Title: qcr8 (Cytochrome b-c1 complex subunit 8) in Neurospora crassa

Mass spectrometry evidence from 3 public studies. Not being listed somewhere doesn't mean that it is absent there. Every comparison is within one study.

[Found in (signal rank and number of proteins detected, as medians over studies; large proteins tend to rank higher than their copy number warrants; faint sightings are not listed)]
- mycelium — #1400 of 3600 (1 study)
- cultured cells — #1400 of 3200 (2 studies, 810 to 2000)
- conidia — #1700 of 3600 (1 study)